Nt5c – 5'(3')-deoxyribonucleotidase, cytosolic type, Mus musculus (entries 1 to 204 of 409)

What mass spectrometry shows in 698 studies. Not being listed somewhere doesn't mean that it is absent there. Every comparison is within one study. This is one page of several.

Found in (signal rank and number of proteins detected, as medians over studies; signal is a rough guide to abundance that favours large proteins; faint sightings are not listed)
• bone marrow inflammatory monocytes; no. 320 of 6700 (1 study)
• spleen T cells; no. 250 of 3300 (1 study)
• granulosa cells; no. 280 of 3200 (1 study)
• large intestine; no. 470 of 7300 (1 study)
• small intestine; no. 460 of 6000 (2 studies, 430 to 490)
• CD4+ T cells; no. 470 of 6100 (9 studies, middle half 470 to 890)
• pancreatic cancer cells; no. 560 of 7100 (1 study)
• Paneth cells (Mus musculus with Salmonella enterica); no. 470 of 4600 (1 study)
• activated T cells; no. 340 of 2300 (1 study)
• intestinal crypts; no. 450 of 4100 (1 study)
• colon (Mus musculus with Citrobacter rodentium); no. 490 of 4700 (1 study)
• Paneth cells; no. 480 of 4600 (1 study)
• distal colon; no. 570 of 6000 (1 study)
• Th2 cells; no. 680 of 7200 (2 studies, 500 to 860)
• plantaris muscle; no. 140 of 300 (1 study)
• renal proximal tubule cells; no. 360 of 2000 (1 study)
• peripheral nerve; no. 450 of 2900 (1 study)
• CD8+ T cells; no. 700 of 6500 (15 studies, middle half 530 to 1000)
• mast cells; no. 710 of 6600 (1 study)
• alveolar macrophages; no. 570 of 4000 (1 study)
• intestine; no. 700 of 6000 (4 studies, 570 to 1700)
• hypothalamus; no. 650 of 5000 (8 studies, middle half 540 to 760)
• somatosensory cortex; no. 150 of 250 (1 study)
• AML cells; no. 720 of 5600 (1 study)
• marginal zone B cells; no. 670 of 4900 (1 study)
• splenic marginal zone B cells; no. 670 of 4900 (1 study)
• splenic red pulp macrophages; no. 800 of 6400 (1 study)
• aorta; no. 600 of 3600 (5 studies, 470 to 1400)
• γδT17 cells; no. 780 of 6100 (1 study)
• spleen; no. 820 of 6100 (13 studies, middle half 650 to 1300)
• splenic CD4+ T cells; no. 430 of 1700 (1 study)
• AML12 cells; no. 680 of 4100 (3 studies, 630 to 970)
• cultured hippocampal neurons; no. 710 of 4400 (1 study)
• Hepa 1-6 cells; no. 840 of 6100 (2 studies, 760 to 910)
• natural killer cells; no. 720 of 4600 (2 studies, 420 to 1000)
• activated splenocytes; no. 760 of 5000 (1 study)
• intestinal organoids; no. 720 of 4600 (3 studies, 720 to 1900)
• small cell lung cancer cells; no. 830 of 5700 (1 study)
• Hoxb8-derived macrophages; no. 790 of 5100 (2 studies, 440 to 1100)
• intestinal epithelial cells; no. 950 of 7300 (1 study)
• activated B cells; no. 990 of 7800 (2 studies, 750 to 1200)
• bone marrow; no. 910 of 6200 (3 studies, 600 to 1600)
• Renca cells; no. 360 of 920 (1 study)
• midbrain; no. 850 of 5100 (1 study)
• cortex; no. 700 of 3400 (4 studies, 460 to 900)
• reprogrammed hepatocytes; no. 750 of 3800 (1 study)
• iKras PDAC cells; no. 870 of 5100 (1 study)
• T cells; no. 860 of 5100 (4 studies, 720 to 2200)
• colon enterocytes; no. 480 of 1500 (1 study)
• gonadal adipose tissue; no. 990 of 6400 (1 study)
• spinal cord macrophages; no. 1100 of 8400 (1 study)
• pancreatic beta cells; no. 650 of 2700 (2 studies, 380 to 920)
• cardiac endothelial cells; no. 580 of 2100 (1 study)
• proximal colon; no. 960 of 5900 (1 study)
• cytotoxic T cells; no. 1000 of 6600 (5 studies, 890 to 1600)
• glomeruli; no. 1300 of 9700 (1 study)
• sciatic nerve; no. 940 of 5500 (6 studies, 460 to 1200)
• stomach; no. 1100 of 7700 (3 studies, 900 to 1600)
• naive CD4+ T cells; no. 750 of 3500 (4 studies, 560 to 1000)
• trachea; no. 460 of 1300 (1 study)
• LM3 cells; no. 980 of 5800 (1 study)
• frontal cortex; no. 840 of 4200 (3 studies, 720 to 2000)
• femur; no. 1000 of 6200 (1 study)
• calvarial osteoblasts; no. 910 of 4800 (1 study)
• forearm bone; no. 1100 of 6400 (1 study)
• neuroblastoma tumor; no. 1200 of 8200 (2 studies, 1100 to 1400)
• cecum; no. 870 of 4200 (1 study)
• hematopoietic progenitor cells; no. 1100 of 6600 (1 study)
• colon absorptive progenitor cells; no. 550 of 1600 (1 study)
• reticulocytes; no. 610 of 2000 (1 study)
• pelvis; no. 1100 of 6100 (1 study)
• cultured microglia; no. 1200 of 7000 (1 study)
• RAW264.7 cells; no. 970 of 4900 (5 studies, 780 to 1700)
• jejunum; no. 1000 of 5400 (3 studies, 800 to 2800)
• colon crypt stem cells; no. 550 of 1600 (1 study)
• hepatoma cells; no. 1300 of 8600 (1 study)
• pancreatic islets; no. 1100 of 5900 (5 studies, 810 to 1400)
• subcutaneous white adipose tissue; no. 1100 of 6100 (3 studies, 1000 to 1200)
• macrophages; no. 1100 of 5500 (2 studies, 970 to 1200)
• thymus; no. 1300 of 7800 (3 studies, 750 to 2500)
• pre-B cells; no. 790 of 3000 (2 studies, 290 to 1300)
• lung neutrophils; no. 910 of 4000 (2 studies, 870 to 940)
• medial prefrontal cortex; no. 710 of 2400 (1 study)
• colon; no. 840 of 3300 (12 studies, middle half 700 to 1100)
• immortalized bone marrow-derived macrophages; no. 970 of 4400 (5 studies, 510 to 1900)
• corpus callosum; no. 1000 of 5100 (2 studies, 1000 to 1100)
• ovary; no. 1200 of 6900 (2 studies, 860 to 1600)
• lung; no. 1100 of 5400 (20 studies, middle half 610 to 1500)
• BMA3.1A7 cells; no. 1100 of 5500 (1 study)
• primary hepatocytes; no. 1100 of 4900 (2 studies, 790 to 1400)
• gonadal white adipocytes; no. 1300 of 7600 (1 study)
• Ba/F3 cells; no. 1100 of 4900 (3 studies, 990 to 1700)
• colonic mucus; no. 610 of 1500 (1 study)
• CGR8 cells; no. 1200 of 6000 (1 study)
• forepaw; no. 930 of 3500 (1 study)
• brain; no. 1100 of 5000 (39 studies, middle half 690 to 1500)
• dentate gyrus; no. 990 of 3800 (2 studies, 890 to 1100)
• ileum; no. 1000 of 3800 (2 studies, 730 to 1300)
• bone marrow-derived macrophages; no. 1100 of 4300 (12 studies, middle half 900 to 1500)
• cancer-associated fibroblasts; no. 1200 of 5500 (1 study)
• NCU10K cells; no. 1000 of 3600 (1 study)
• B cells; no. 1300 of 6000 (3 studies, 1200 to 1700)
• paw skin; no. 1400 of 6900 (2 studies, 1300 to 1500)
• bEnd.3 cells; no. 1200 of 5300 (2 studies, 740 to 1700)
• hematopoietic stem cells; no. 1200 of 5100 (2 studies, 770 to 1600)
• hippocampus; no. 1100 of 4100 (46 studies, middle half 840 to 1500)
• activated CD4+ T cells; no. 1100 of 4600 (2 studies, 1000 to 1300)
• spleen B cells; no. 1300 of 5900 (2 studies, 1000 to 1600)
• cerebellum; no. 1000 of 3600 (11 studies, middle half 910 to 1500)
• brainstem; no. 1000 of 3300 (1 study)
• pancreatic cancer organoids; no. 1200 of 5100 (1 study)
• preosteoclasts; no. 1300 of 5600 (1 study)
• cerebral cortex; no. 1200 of 4500 (15 studies, middle half 980 to 1500)
• liver sinusoidal endothelial cells; no. 1500 of 6500 (1 study)
• embryonic cerebral cortex; no. 1400 of 6200 (2 studies, 1100 to 1700)
• colon secretory progenitor cells; no. 610 of 1100 (1 study)
• nucleus accumbens; no. 780 of 1900 (3 studies, 720 to 1100)
• podocytes; no. 1300 of 5500 (2 studies, 1300 to 1400)
• epididymal white adipose tissue; no. 1300 of 4800 (5 studies, 180 to 2100)
• testis; no. 1400 of 5500 (8 studies, middle half 1100 to 1700)
• prefrontal cortex; no. 1400 of 6200 (3 studies, 1300 to 2500)
• colon tuft cells; no. 530 of 830 (1 study)
• C2C12 myotubes; no. 1100 of 3700 (4 studies, 870 to 1900)
• embryonic fibroblasts; no. 1400 of 5500 (23 studies, middle half 1100 to 1600)
• small intestine epithelium; no. 1200 of 4200 (2 studies, 1200 to 1300)
• bone marrow-derived dendritic cells; no. 1000 of 2900 (2 studies, 840 to 1200)
• spinal cord; no. 1100 of 3300 (6 studies, 600 to 1800)
• striatum; no. 1300 of 4900 (10 studies, middle half 1100 to 1900)
• kidney glomerulus; no. 1800 of 8800 (1 study)
• induced regulatory T cells; no. 1200 of 3800 (1 study)
• dentate gyrus granule cell layer; no. 1200 of 3700 (1 study)
• dorsal root ganglion; no. 1700 of 7900 (3 studies, 1600 to 1800)
• mammary tumor cells; no. 1000 of 2800 (2 studies, 660 to 1400)
• brain endothelial cells; no. 1500 of 5500 (3 studies, 660 to 2000)
• cortico-hippocampal neurons; no. 1200 of 3800 (1 study)
• sublingual gland; no. 1200 of 3900 (1 study)
• embryo head; no. 1700 of 7400 (1 study)
• colon epithelial cells; no. 1400 of 4700 (5 studies, 1200 to 2000)
• T-cell blasts; no. 1300 of 4100 (1 study)
• pancreas; no. 1700 of 7400 (2 studies, 1700 to 1800)
• astrocytes; no. 1700 of 6800 (2 studies, 460 to 2900)
• cortical cultures (Mus musculus with Human alphaherpesvirus 1); no. 1300 of 4100 (1 study)
• 3T3-L1 adipocytes; no. 1100 of 3000 (1 study)
• prostate; no. 1200 of 3100 (2 studies, 780 to 1500)
• bone marrow-derived dendritic cells (Mus musculus with Murine coronavirus); no. 1100 of 2600 (1 study)
• BV-2 cells; no. 1600 of 6000 (5 studies, 1200 to 2200)
• liver; no. 1500 of 4800 (83 studies, middle half 1100 to 1800)
• subcutaneous adipose tissue; no. 1700 of 6200 (2 studies, 1200 to 2200)
• gonadal white adipose tissue; no. 680 of 1000 (1 study)
• olfactory bulb; no. 1300 of 3600 (3 studies, 680 to 2200)
• bone marrow pro/pre-B cells; no. 1400 of 4200 (1 study)
• cochlea; no. 760 of 1300 (1 study)
• adipose tissue; no. 1700 of 6500 (1 study)
• Purkinje cells; no. 1100 of 2600 (1 study)
• peritoneal exudate cells; no. 1500 of 4700 (1 study)
• pericytes; no. 1500 of 5000 (1 study)
• hepatocellular carcinoma tumor; no. 720 of 1100 (1 study)
• peritoneal macrophages; no. 1800 of 6800 (1 study)
• kidney; no. 1600 of 5500 (20 studies, middle half 1400 to 1900)
• kidney (Mus musculus with Mouse kidney parvovirus); no. 1000 of 2100 (1 study)
• cortical cultures; no. 1100 of 2700 (2 studies, 730 to 1500)
• blood progenitor cells; no. 2000 of 8300 (1 study)
• back skin; no. 1300 of 3600 (1 study)
• naive CD8+ T cells; no. 1500 of 4700 (2 studies, 630 to 2400)
• blood basophils; no. 1400 of 3700 (1 study)
• leukemia stem cells; no. 1800 of 6100 (2 studies, 1300 to 2200)
• skin fibroblasts; no. 1700 of 5400 (1 study)
• Th17 cells; no. 1500 of 4600 (2 studies, 770 to 2300)
• thalamus; no. 2200 of 8800 (1 study)
• cortical astrocytes; no. 1900 of 6500 (1 study)
• bone marrow-derived macrophages (Mus musculus with Mycobacterium avium); no. 1100 of 2100 (1 study)
• neocortex; no. 1700 of 5100 (1 study)
• peritoneal mast cells; no. 1600 of 4700 (1 study)
• forebrain; no. 1600 of 4700 (2 studies, 690 to 2500)
• mesangial cells; no. 1400 of 3500 (1 study)
• glomerulus; no. 1900 of 6300 (3 studies, 410 to 3800)
• hippocampal CA pyramidal cell layer; no. 1500 of 3800 (1 study)
• visceral adipose tissue; no. 1900 of 6300 (2 studies, 1800 to 2100)
• skin; no. 1200 of 2600 (4 studies, 1100 to 1700)
• hepatocytes; no. 1800 of 5300 (4 studies, 770 to 4400)
• retina; no. 1600 of 4400 (11 studies, middle half 1500 to 1800)
• primary myoblasts; no. 1900 of 6000 (1 study)
• saliva; no. 1300 of 2700 (1 study)
• colon epithelium (Mus musculus with Citrobacter rodentium); no. 2000 of 6300 (1 study)
• cardiac outflow tract; no. 1900 of 6200 (1 study)
• monocytic MDSCs; no. 1100 of 1900 (1 study)
• preCFU-E bone marrow progenitors; no. 1600 of 4400 (1 study)
• motor cortex; no. 1100 of 2100 (1 study)
• microglia; no. 1900 of 6100 (8 studies, middle half 1500 to 2600)
• lens fiber cells; no. 1200 of 2300 (1 study)
• bone marrow monocytes; no. 1600 of 4100 (1 study)
• LSK hematopoietic stem and progenitor cells; no. 980 of 1500 (1 study)
• J774A.1 cells; no. 1900 of 5900 (1 study)
• synovial fluid; no. 1100 of 2000 (1 study)
• glomerular endothelial cells; no. 1600 of 4000 (1 study)
• lymph node T cells; no. 2100 of 7000 (1 study)
• cerebrospinal fluid; no. 1200 of 2000 (2 studies, 930 to 1400)
• IMG microglial cells; no. 2300 of 7700 (2 studies, 1400 to 3100)
• lung fibroblasts; no. 2200 of 7100 (1 study)
• retinal progenitor cells; no. 1800 of 4700 (1 study)
• preMegE bone marrow progenitors; no. 1700 of 4200 (1 study)
• suprachiasmatic nucleus; no. 1000 of 1500 (1 study)
• N9 microglia; no. 2100 of 6300 (1 study)
• kidney abscess (Mus musculus with Staphylococcus aureus); no. 1200 of 2100 (1 study)